Drosophila melanogaster Fmo-2 Flavin-containing monooxygenase

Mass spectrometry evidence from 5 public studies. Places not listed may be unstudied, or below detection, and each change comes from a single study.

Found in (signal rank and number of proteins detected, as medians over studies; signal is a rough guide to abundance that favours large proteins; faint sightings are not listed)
• whole body — rank 2000 of 4900 (2 studies, 1600 to 2300)
• larva — rank 2000 of 5000 (1 study)
• prepupa — rank 2600 of 6900 (1 study)
• head — rank 2300 of 5100 (2 studies, 2300 to 2400)

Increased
• dissected guts of adult male Drosophila melanogaster | P. entomophila infection (6 h) vs uninfected | 1.6× (n=5)
• dissected guts of adult female Drosophila melanogaster | P. entomophila infection (16 h) vs uninfected | 2.2× (n=5)